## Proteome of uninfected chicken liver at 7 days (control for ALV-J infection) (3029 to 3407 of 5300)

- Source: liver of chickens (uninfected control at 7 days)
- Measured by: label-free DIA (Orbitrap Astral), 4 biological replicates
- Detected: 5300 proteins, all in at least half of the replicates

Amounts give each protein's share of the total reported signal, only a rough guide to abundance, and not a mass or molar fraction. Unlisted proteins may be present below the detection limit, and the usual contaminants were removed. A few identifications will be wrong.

Gene	Description	Amount (ppm)
PIGU	Phosphatidylinositol glycan anchor biosynthesis class U	34
DHRS7B	Dehydrogenase/reductase SDR family member 7B	34
ARSA	Arylsulfatase A	34
PARP4	Poly [ADP-ribose] polymerase	34
UBE2O	Ubiquitin conjugating enzyme E2 O	34
SLMAP	Sarcolemma associated protein	34
IFIH1	RNA helicase	34
SPAST	Spastin	34
PCID2	PCI domain-containing protein 2	34
FLOT2	Flotillin	34
OIT3	Oncoprotein induced transcript 3	34
MTR	Methionine synthase	34
NUP50	Nucleoporin 50	34
CFI	Complement factor I	34
PPP2R5A	Protein phosphatase 2 regulatory subunit B'alpha	34
PROM1L	Prominin-1-A-like	33
A0A8V0YIY3	FCH and mu domain containing endocytic adaptor 2	33
LNPEP	Leucyl and cystinyl aminopeptidase	33
PCNP	PEST proteolytic signal-containing nuclear protein	33
RNF126	RING-type E3 ubiquitin transferase	33
NR2F2	COUP transcription factor 2	33
TSNAX	Translin-associated protein X	33
MAP2K6	mitogen-activated protein kinase kinase	33
F1NKG5	Dimethylarginine dimethylaminohydrolase 1	33
PIGS	Phosphatidylinositol glycan anchor biosynthesis class S	33
CDK5	Cell division protein kinase 5	33
ISY1	ISY1 splicing factor homolog	33
TAP1	Transporter 1, ATP-binding cassette, sub-family B (MDR/TAP)	33
UBE4A	Ubiquitin conjugation factor E4 A	33
CLN5	Bis(monoacylglycero)phosphate synthase CLN5	33
GNG2	Guanine nucleotide-binding protein subunit gamma	33
VRK1	VRK serine/threonine kinase 1	33
MRPS11	Mitochondrial ribosomal protein S11	33
A0A8V0X0N6	TACO1/YebC-like N-terminal domain-containing protein	33
SIPA1L2	Signal induced proliferation associated 1 like 2	33
GNA13	G protein subunit alpha 13	33
CYP2U1	Cytochrome P450 family 2 subfamily U member 1	33
STARD4	StAR related lipid transfer domain containing 4	33
AGO1	Argonaute 1, RISC catalytic component	33
EMC3	ER membrane protein complex subunit 3	33
FAM234A	Family with sequence similarity 234 member A	33
PICALM	Phosphatidylinositol binding clathrin assembly protein	33
HDAC10	Histone deacetylase 10	33
WDR37	WD repeat-containing protein 37	33
SEH1L	SEH1 like nucleoporin	33
GALT	Galactose-1-phosphate uridylyltransferase	33
TRAPPC2L	Trafficking protein particle complex subunit 2-like protein	33
GOLT1A	Golgi transport 1A	33
CAPNS2	Lysophosphatidylcholine acyltransferase 2	33
UFSP2	Ufm1-specific protease 2	33
ARPC5L	Actin-related protein 2/3 complex subunit 5	33
COX20	Cytochrome c oxidase assembly protein COX20, mitochondrial	33
ATP13A1	Endoplasmic reticulum transmembrane helix translocase	33
PEMT	Phosphatidylethanolamine N-methyltransferase	33
STEAP4	STEAP4 metalloreductase	33
PBXIP1	PBX homeobox interacting protein 1	33
NASP	Nuclear autoantigenic sperm protein	33
PGGT1B	Geranylgeranyl transferase type-1 subunit beta	33
DNAAF10	Dynein axonemal assembly factor 10	33
NOLC1	Nucleolar and coiled-body phosphoprotein 1	33
PPP1R12A	Protein phosphatase 1 regulatory subunit 12A	33
ACYP1	Acylphosphatase-1	33
TMEM263	Transmembrane protein 263	33
ELP3	Elongator complex protein 3	32
PTTG1IP2	PSI domain-containing protein	32
SHANK3	SH3 and multiple ankyrin repeat domains 3	32
TEX264	Testis expressed 264	32
WDR45B	WD repeat domain phosphoinositide-interacting protein 3	32
A0A8V1AK17	Myosin motor domain-containing protein	32
GTF2I	General transcription factor IIi	32
STX8	Syntaxin 8	32
TOP2B	DNA topoisomerase 2-beta	32
RAD21	RAD21 cohesin complex component	32
MAPRE3	Microtubule associated protein RP/EB family member 3	32
TMEM53	Transmembrane protein 53	32
RPF2	Ribosome production factor 2 homolog	32
NUDT9	Nudix hydrolase 9	32
DNASE2	deoxyribonuclease II	32
ZRANB2	Zinc finger Ran-binding domain-containing protein 2	32
KANK4	KN motif and ankyrin repeat domains 4	32
LOC107051359	N-acetyl-D-glucosamine kinase	32
TMUB1	Transmembrane and ubiquitin-like domain-containing protein 1	32
RNMT	mRNA (guanine-N(7))-methyltransferase	32
NUBPL	NUBP iron-sulfur cluster assembly factor, mitochondrial	32
GNPDA2	Glucosamine-6-phosphate isomerase	32
MOCS2	Molybdopterin synthase catalytic subunit	32
PEX11B	Peroxisomal biogenesis factor 11 beta	32
ERMP1	Endoplasmic reticulum metallopeptidase 1	32
AKT1	RAC-alpha serine/threonine-protein kinase	32
COG1	Conserved oligomeric Golgi complex subunit 1	32
GOLGB1	Golgin B1	32
SNX18	Sorting nexin	32
MAOA	Amine oxidase	32
A0A8V0ZU04	Nuclear pore complex protein Nup93	32
NHLRC2	NHL repeat-containing protein 2	32
FAM96B	Cytosolic iron-sulfur assembly component 2B	32
UBA6	Ubiquitin like modifier activating enzyme 6	32
TIMMDC1	Complex I assembly factor TIMMDC1, mitochondrial	32
USP39	ubiquitinyl hydrolase 1	32
EXOSC2	Exosome component 2	32
C4BPG	Complement component 4 binding protein, GPI-anchored	32
DOK2	Docking protein 2	32
COMMD6	COMM domain-containing protein 6	32
NCOR2	Nuclear receptor corepressor 2	32
UBTF	Upstream binding transcription factor	32
CHD4	DNA helicase	32
NUDCD3	NudC domain containing 3	32
RPS6KB1	Ribosomal protein S6 kinase	32
ENPP3	Ectonucleotide pyrophosphatase/phosphodiesterase 3	32
POLR1C	DNA-directed RNA polymerases I and III subunit RPAC1	32
SYNGR2	Synaptogyrin 2	32
RAMP2	Vacuolar protein-sorting-associated protein 25	32
GTPBP8	GTP-binding protein 8	32
PYCRL	Pyrroline-5-carboxylate reductase	32
PPFIBP2	PPFIA binding protein 2	32
EIF2AK2	Eukaryotic translation initiation factor 2 alpha kinase 2	32
CRELD1	Cysteine rich with EGF like domains 1	32
MTMR9	Myotubularin related protein 9	32
MCAT	Malonyl-CoA-acyl carrier protein transacylase	32
PIGR	Polymeric immunoglobulin receptor	32
USP40	Ubiquitin specific peptidase 40	32
CHORDC1	Cysteine and histidine-rich domain-containing protein 1	32
SKIV2L2	Ski2 like RNA helicase 2	32
SAFB	SAFB1 factor	32
CGN	Cingulin	31
ZC3H18	Zinc finger CCCH-type containing 18	31
XPC	XPC complex subunit, DNA damage recognition and repair factor	31
WNK1	non-specific serine/threonine protein kinase	31
XRCC6	X-ray repair cross-complementing protein 5	31
MTAP	S-methyl-5'-thioadenosine phosphorylase	31
LOC107056280	ADF-H domain-containing protein	31
SRSF5	Serine and arginine rich splicing factor 5	31
ARFGAP1	ADP ribosylation factor GTPase activating protein 1	31
NCALD	Neurocalcin-delta	31
MRPL3	Large ribosomal subunit protein uL3m	31
P21869	Casein kinase II subunit alpha'	31
RHOF	Ras homolog family member F, filopodia associated	31
PPIG	peptidylprolyl isomerase	31
CCDC53	WASH complex subunit 3	31
PROM1	Prominin 1	31
FAF1	Fas associated factor 1	31
TTC31	Tetratricopeptide repeat domain 31	31
CRLF3	Cytokine receptor like factor 3	31
PDLIM7	PDZ and LIM domain protein 7	31
LOC107051471	FERM domain containing kindlin 3	31
INF2	Inverted formin 2	31
SAAL1	Serum amyloid A like 1	31
COX15	COX15, cytochrome c oxidase assembly homolog	31
WDR44	WD repeat-containing protein 44	31
EEPD1	Endonuclease/exonuclease/phosphatase family domain-containing protein 1	31
TRMT10C	tRNA methyltransferase 10 homolog C	31
COMMD5	COMM domain-containing protein 5	31
GNASXL	Guanine nucleotide-binding protein G(s) subunit alpha	31
SRPK1	non-specific serine/threonine protein kinase	31
ATG7	Ubiquitin-like modifier-activating enzyme ATG7	31
USE1	Vesicle transport protein USE1	31
TOMM34	Mitochondrial import receptor subunit TOM34	31
LOC420294	Ubiquitin carboxyl-terminal hydrolase CYLD	31
PDS5A	Sister chromatid cohesion protein PDS5 homolog A	31
SPRYD7	SPRY domain-containing protein 7	31
ADD1	Adducin 1	31
MAT2B	Methionine adenosyltransferase 2 subunit beta	31
GIPC1	GIPC PDZ domain containing family member 1	31
ZFYVE21	Zinc finger FYVE-type containing 21	31
SURF2	Surfeit 2	31
PRKAB2	5'-AMP-activated protein kinase beta-2 non-catalytic subunit transcript variant 1	31
EPS15L1	Epidermal growth factor receptor substrate 15-like 1	31
ACMSD	2-amino-3-carboxymuconate-6-semialdehyde decarboxylase	31
UTRN	Utrophin	31
TRAPPC8	Trafficking protein particle complex subunit 8	31
GBP	Guanylate binding protein	31
VPS13A	Vacuolar protein sorting 13 homolog A	31
CTBP1	C-terminal binding protein 1	31
DCUN1D1	DCN1-like protein 1	31
LOC107049250	Inhibin subunit beta C	31
TTC39B	Tetratricopeptide repeat protein 39B	31
PEX16	Peroxisomal membrane protein PEX16	31
TRAPPC10	Trafficking protein particle complex subunit 10	31
KRT75L4	IF rod domain-containing protein	31
CCDC134	Coiled-coil domain containing 134	30
POLR2C	RNA polymerase II subunit C	30
PAAF1	Proteasomal ATPase-associated factor 1	30
LOC418114	Carbohydrate kinase PfkB domain-containing protein	30
ITGB2	Integrin beta	30
ASPSCR1	ASPSCR1, UBX domain containing tether for SLC2A4	30
ZC3H11A	Zinc finger CCCH domain-containing protein 11A	30
PBDC1	Polysaccharide biosynthesis domain-containing protein	30
VRK3	Protein kinase domain-containing protein	30
GTF2F2	General transcription factor IIF subunit 2	30
PPP3CA	Serine/threonine-protein phosphatase	30
SEC16B	Protein transport protein Sec16B	30
SNX11	Sorting nexin 11	30
RAB5A	small monomeric GTPase	30
PES1	Pescadillo homolog	30
PTS	6-pyruvoyl tetrahydrobiopterin synthase	30
RRP9	Ribosomal RNA processing 9, U3 small nucleolar RNA binding protein	30
CDKN2AIP	CDKN2A interacting protein	30
PLCB1	1-phosphatidylinositol 4,5-bisphosphate phosphodiesterase	30
IDNK	Gluconokinase	30
PPP4R3A	SMEK homolog 1	30
DPT	Dermatopontin	30
PPP6R3	Serine/threonine-protein phosphatase 6 regulatory subunit 3	30
HABP2	Hyaluronan binding protein 2	30
PTGES3L	Prostaglandin E synthase 3 (cytosolic)-like	30
LRBA	LPS responsive beige-like anchor protein	30
UBAP2	Ubiquitin associated protein 2	30
COX18	Cytochrome c oxidase assembly factor COX18	30
LYRM4	LYR motif containing 4	30
ZBTB10	Zinc finger and BTB domain containing 10	30
PDCL3	Phosducin-like protein 3	30
C2H6orf52	tRNA selenocysteine-associated protein 1	30
CTSG	Peptidase S1 domain-containing protein	30
TBC1D2B	TBC1 domain family member 2B	30
TUBB2A	Tubulin beta chain	30
SPIA3	Serpin domain-containing protein	30
L3HYPDH	trans-L-3-hydroxyproline dehydratase	30
THOC7	THO complex 7	30
LOC420374	Uncharacterized protein	30
CHID1	Chitinase domain-containing protein 1	30
NEK9	non-specific serine/threonine protein kinase	30
SEC14L3	Mitochondrial fission process protein 1	30
LOC107056278	N-acetyltransferase domain-containing protein	30
WDR48	WD repeat-containing protein 48	30
SWAP70	Switch-associated protein 70	30
CBX3	Chromobox 3	30
LZIC	Protein LZIC	30
WDR5B	WD repeat domain 5B	30
NUP43	Nucleoporin 43	29
TMEM38B	Transmembrane protein 38B	29
OSBPL11	Oxysterol-binding protein	29
MTOR	Serine/threonine-protein kinase TOR	29
NELFCD	Negative elongation factor complex member C/D	29
PTDSS1	Phosphatidylserine synthase 1	29
TMTC3	dolichyl-phosphate-mannose--protein mannosyltransferase	29
QSOX2	Sulfhydryl oxidase	29
NFU1	NFU1 iron-sulfur cluster scaffold homolog, mitochondrial	29
LARS2	leucine--tRNA ligase	29
SCRN3	Secernin 3	29
GOPC	Golgi associated PDZ and coiled-coil motif containing	29
REQ	Zinc finger protein ubi-d4	29
RABL6	RAB, member RAS oncogene family like 6	29
ACAP2	Arf-GAP with coiled-coil, ANK repeat and PH domain-containing protein 2	29
PRPF38A	Pre-mRNA-splicing factor 38A	29
COG7	Conserved oligomeric Golgi complex subunit 7	29
FAM114A1	Family with sequence similarity 114 member A1	29
XPOT	Exportin-T	29
NFIA	Nuclear factor 1 A-type	29
DESI1	palmitoyl-protein hydrolase	29
NEB	Nebulin	29
BYSL	Bystin like	29
CSTF3	Cleavage stimulation factor subunit 3	29
CNOT9	CCR4-NOT transcription complex subunit 9	29
NUMA1	Nuclear mitotic apparatus protein 1	29
EEF1E1	Eukaryotic translation elongation factor 1 epsilon 1	29
TBC1D23	TBC1 domain family member 23	29
TOR1AIP2	Torsin-1A-interacting protein 1	29
TCOF1	Treacle ribosome biosis factor 1	29
VTI1B	Vesicle transport through interaction with t-SNAREs 1B	29
MFN2	Mitofusin 2	29
CTPS1	CTP synthase	29
LOC107057078	Aminoglycoside phosphotransferase domain-containing protein	29
ENY2	Transcription and mRNA export factor ENY2	29
PLOD1	Procollagen-lysine,2-oxoglutarate 5-dioxygenase 1	29
MOB4	MOB-like protein phocein	29
TRAPPC13	Trafficking protein particle complex subunit 13	29
IFI35	Interferon induced protein 35	29
UBE2L6	UBC core domain-containing protein	29
RWDD1	RWD domain containing 1	29
RIN3	Ras and Rab interactor 3	29
DTWD1	tRNA-uridine aminocarboxypropyltransferase 1	29
CPSF3	Cleavage and polyadenylation specific factor 3	29
UNC45A	Unc-45 myosin chaperone A	29
CRPL2	C-reactive protein	29
DARS2	Aspartyl-tRNA synthetase 2, mitochondrial	29
MPHOSPH6	M-phase phosphoprotein 6	29
DLG3	Discs large MAGUK scaffold protein 3	29
SGSH	N-sulfoglucosamine sulfohydrolase	29
SF3B5	Splicing factor 3B subunit 5	29
LOC415852	Sulfotransferase	29
SPEG	Striated muscle preferentially expressed protein kinase	29
CATHL2	Cathelicidin-2	29
ABHD12	Lysophosphatidylserine lipase ABHD12	29
BOP1	Ribosome biogenesis protein BOP1	29
PITPNA	Phosphatidylinositol transfer protein alpha isoform	29
NFIC	Nuclear factor 1 C-type	29
LAMTOR2	Late endosomal/lysosomal adaptor, MAPK and MTOR activator 2	29
POSTN	Periostin	29
CASK	Calcium/calmodulin dependent serine protein kinase	29
MSI2	Musashi RNA binding protein 2	28
SNAP29	Synaptosomal-associated protein 29	28
AMPD2	AMP deaminase	28
TTLL12	Tubulin tyrosine ligase like 12	28
SPATS2	Spermatogenesis associated serine rich 2	28
SLC38A4	Solute carrier family 38 member 4	28
PRPF3	U4/U6 small nuclear ribonucleoprotein Prp3	28
MECP2	Methyl-CpG binding protein 2	28
FEN1	Flap endonuclease 1	28
IRF2BP2	Interferon regulatory factor 2 binding protein 2	28
NARS2	asparagine--tRNA ligase	28
CGNL1	Cingulin like 1	28
EARS2	Nondiscriminating glutamyl-tRNA synthetase EARS2, mitochondrial	28
CDC73	Parafibromin	28
GSK3A	Glycogen synthase kinase-3 beta	28
FHL3	Four and a half LIM domains 3	28
SLC35D1	Solute carrier family 35 member D1	28
PHLDB2	Pleckstrin homology like domain family B member 2	28
MELTF	Ovotransferrin	28
STRIP1	Striatin interacting protein 1	28
COG5	Conserved oligomeric Golgi complex subunit 5	28
N4BP2L1	NEDD4-binding protein 2-like 1	28
ATE1	Arginyl-tRNA--protein transferase 1	28
LCAT	Phosphatidylcholine-sterol acyltransferase	28
PPP2R5C	Protein phosphatase 2 regulatory subunit B'gamma	28
LOC421792	Rhodanese domain-containing protein	28
PGPEP1	Pyroglutamyl-peptidase I	28
SLC19A1	Reduced folate transporter	28
MRM2	rRNA methyltransferase 2, mitochondrial	28
C2	Complement C2	28
PLOD2	procollagen-lysine 5-dioxygenase	28
ABHD12B	AB hydrolase-1 domain-containing protein	28
PAF1	RNA polymerase II-associated factor 1 homolog	28
TEK	receptor protein-tyrosine kinase	28
COA5	Cytochrome c oxidase assembly factor 5	28
TIMM17B	Translocase of inner mitochondrial membrane 17 homolog B (yeast)	28
SLC13A3	Solute carrier family 13 member 3	28
RRAGC	Ras-related GTP-binding protein	28
LOC107056305	DNA-directed RNA polymerase	28
TBC1D5	TBC1 domain family member 5	28
RRAGA	Ras-related GTP-binding protein	28
RPAP3	RNA polymerase II-associated protein 3	28
EXOSC3	Ribosomal RNA-processing protein 40	28
RTF1	RTF1 homolog, Paf1/RNA polymerase II complex component	28
GYPC	Glycophorin C (Gerbich blood group)	28
DNTTIP2	Deoxynucleotidyltransferase terminal interacting protein 2	28
IFT20	Intraflagellar transport 20	28
ALG2	Alpha-1,3/1,6-mannosyltransferase ALG2	28
SHPK	Sedoheptulokinase	28
RWDD4	RWD domain containing 4	28
RAB3GAP2	RAB3 GTPase activating non-catalytic protein subunit 2	28
GJB1	Gap junction protein	28
TAP2	Transporter 2, ATP binding cassette subfamily B	28
SKIV2L	SKI2 subunit of superkiller complex	28
SMARCA1	SWI/SNF related, matrix associated, actin dependent regulator of chromatin, subfamily a, member 1	28
BABAM2	BRISC and BRCA1-A complex member 2	28
ELAC2	Zinc phosphodiesterase ELAC protein 2	28
PRODH	Proline dehydrogenase	28
SLC25A12	Solute carrier family 25 member 12	28
ITGB5	Integrin beta	28
VAMP7	Vesicle-associated membrane protein 7	28
ITCH	E3 ubiquitin-protein ligase	28
PMLL	Protein PML	28
FNBP1	Formin binding protein 1	28
SMNDC1	Survival of motor neuron-related-splicing factor 30	28
PNPLA7	Patatin like phospholipase domain containing 7	28
EXOSC1	Exosome component 1	28
URM1	Ubiquitin-related modifier 1	27
FAM21C	Family with sequence similarity 21 member C	27
SMS	Spermine synthase	27
DOCK1	Dedicator of cytokinesis 1	27
ODR4	Protein odr-4 homolog	27
UTP4	UTP4 small subunit processome component	27
CASP8	Caspase 8	27
NELFE	Negative elongation factor E	27
HSPH1	Heat shock protein 105 kDa	27
LCMT1	Leucine carboxyl methyltransferase 1	27
WDFY2	WD repeat and FYVE domain containing 2	27
LOC420807	2-ketogluconate reductase	27
ZZEF1	Zinc finger ZZ-type and EF-hand domain containing 1	27
EPHA4	Ephrin type-A receptor 4	27
CUX1	Homeobox protein cut-like	27
POLDIP3	DNA polymerase delta interacting protein 3	27
PTK2	Focal adhesion kinase 1	27
BCLAF1	BCL2 associated transcription factor 1	27
STX18	Syntaxin-18	27
APRT	Adenine phosphoribosyltransferase	27
XRN2	5'-3' exoribonuclease 2	27
RAB31	RAB31, member RAS oncogene family	27
SELENOS	Selenoprotein S	27
USP19	ubiquitinyl hydrolase 1	27